gmhB D-glycero-beta-D-manno-heptose-1,7-bisphosphate 7-phosphatase in Pseudomonas aeruginosa [Q9I7C0]

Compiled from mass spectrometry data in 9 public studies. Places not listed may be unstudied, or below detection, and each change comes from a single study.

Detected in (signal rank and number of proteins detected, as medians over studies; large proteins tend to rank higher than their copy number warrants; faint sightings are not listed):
cultured cells  no. 1700 of 3000 (9 studies, middle half 1400 to 2000)
cultured cells (Pseudomonas aeruginosa with Pseudomonas phage phiKZ)  no. 2100 of 3300 (1 study)

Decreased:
piperacillin (4 h) vs untreated 4 h control [Pseudomonas aeruginosa clinical isolate LESB58 grown in cation-adjusted Mueller-Hinton broth]: 1.7x (n=4)